# Danio rerio abcc9 – ATP-binding cassette, sub-family C (CFTR/MRP), member 9

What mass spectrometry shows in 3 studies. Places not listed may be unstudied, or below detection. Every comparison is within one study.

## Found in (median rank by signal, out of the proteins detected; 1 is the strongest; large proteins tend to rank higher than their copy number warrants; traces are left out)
ventricle [no. 1300 of 5000 (1 study)]
atrium [no. 1500 of 5300 (1 study)]
larval trunk [no. 3400 of 6800 (1 study)]
sperm [no. 3300 of 4700 (1 study)]